== Mus musculus Tmem233, Transmembrane protein 233 ==

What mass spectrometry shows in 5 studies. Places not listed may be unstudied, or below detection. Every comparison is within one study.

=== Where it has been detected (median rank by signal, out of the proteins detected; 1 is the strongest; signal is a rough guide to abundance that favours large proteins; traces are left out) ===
gastrocnemius muscle | rank 1600 of 4700 (2 studies, 1000 to 2100)
muscle | rank 2400 of 3500 (1 study)

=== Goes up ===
oxaliplatin (50 uM, 48 h) vs vehicle [cultured dorsal root ganglion explants of adult wild-type mice]: 1.8× (n=4)
IgE and IL-4 vs untreated [cultured primary mouse mast cells]: quantified only in IgE + IL-4 (n=4)
IL-4 and IL-33 vs untreated [cultured primary mouse mast cells]: quantified only in IL-4 + IL-33 (n=4)
IgE, IL-4 and IL-33 vs untreated [cultured primary mouse mast cells]: quantified only in IgE + IL-4 + IL-33 (n=4)

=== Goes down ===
voluntary wheel running vs sedentary, male mice at ZT4 [gastrocnemius muscle of young mice]: 2.1× (n=3)